**DnaJ homolog subfamily B member 11 (DNAJB11), Bos taurus**

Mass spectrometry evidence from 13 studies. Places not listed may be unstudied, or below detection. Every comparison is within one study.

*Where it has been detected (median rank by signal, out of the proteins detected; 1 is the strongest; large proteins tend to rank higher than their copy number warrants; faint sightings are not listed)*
- granulosa cells — rank 670 of 4100 (1 study)
- 8-12 cell embryo — rank 420 of 1600 (1 study)
- 4-6 cell embryo — rank 440 of 1600 (1 study)
- myoblasts — rank 830 of 4800 (1 study)
- embryo — rank 550 of 1700 (1 study)
- cumulus cells — rank 660 of 2100 (1 study)
- blastocyst — rank 720 of 2200 (2 studies, 680 to 770)
- MDBK cells — rank 1000 of 3100 (1 study)
- MDBK cells (Bos taurus with Caprine alphaherpesvirus 1) — rank 1000 of 3100 (1 study)
- testis — rank 1600 of 4400 (1 study)
- rumen epithelium — rank 1900 of 3000 (1 study)
- kidney — rank 2500 of 5200 (1 study)
- anterior pituitary — rank 2100 of 3800 (1 study)
- arcuate nucleus — rank 2800 of 4300 (1 study)

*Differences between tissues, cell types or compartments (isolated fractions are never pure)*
- ovarian cortex vs ovarian medulla, in Bos taurus decellularized extracellular matrix: 1.9× lower (n=10)